Title: Matrix remodeling-associated protein 8 (Mxra8), Rattus norvegicus [Q5XI43]

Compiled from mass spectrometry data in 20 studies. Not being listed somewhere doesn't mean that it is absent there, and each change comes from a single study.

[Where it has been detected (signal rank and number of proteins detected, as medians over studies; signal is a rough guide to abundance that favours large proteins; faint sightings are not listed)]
* urine	rank 70 of 1900 (1 study)
* bone marrow mesenchymal stromal cells	rank 1900 of 7300 (1 study)
* glomerulus	rank 2300 of 6200 (1 study)
* lung	rank 2700 of 7600 (2 studies, 2300 to 3100)
* cardiac fibroblasts	rank 1700 of 2800 (1 study)
* kidney tubules	rank 3000 of 5900 (1 study)
* trigeminal ganglion	rank 2700 of 4800 (1 study)
* kidney	rank 3500 of 7300 (3 studies, 2300 to 4400)
* neurointermediate lobe of pituitary	rank 4000 of 7400 (2 studies, 3500 to 4500)
* heart	rank 4100 of 6700 (1 study)
* heart primordium	rank 4600 of 7200 (1 study)
* spinal cord	rank 4600 of 7100 (1 study)
* hippocampus	rank 5300 of 8500 (2 studies, 5000 to 5700)

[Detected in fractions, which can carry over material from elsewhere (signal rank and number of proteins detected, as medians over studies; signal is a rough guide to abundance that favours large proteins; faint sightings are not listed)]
* L6 myoblasts, membranes	rank 370 of 6200 (1 study)
* urine, extracellular vesicles	rank 110 of 410 (1 study)

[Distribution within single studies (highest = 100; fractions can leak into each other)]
* lung 100, kidney 48, testis 26

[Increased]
* neonatal rat ventricular myocytes in culture | Tbx18 transduction vs GFP transduction | 1.6x (n=5)
* primary cells from DMBA-induced mammary tumours of female Wistar rats, expanded in culture | 3D spheroid culture vs 2D monolayer culture | 1.8x (n=5)

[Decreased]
* angiotumoroids of primary rat breast tumor cells co-cultured with adipose-derived microvascular fragments in low-attachment culture vs spheroids of primary rat breast tumor cells grown in low-attachment culture | angiotumoroid (tumor cells plus microvascular fragments) vs tumor cell spheroid | 2.7x (n=4)
* membrane-enriched fraction of rat L6 myoblast cell line differentiated into myotubes | 3 days of differentiation vs undifferentiated myoblasts | 1.5x (n=3)
* membrane-enriched fraction of rat L6 myoblast cell line differentiated into myotubes | 7-day myotubes vs undifferentiated myoblasts | 1.9x (n=3)

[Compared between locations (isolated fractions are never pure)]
* Rattus norvegicus | cardiac fibroblasts vs cardiomyocytes | 2.7x higher (n=3)
* Rattus norvegicus | lung vs kidney | 2x higher (n=4)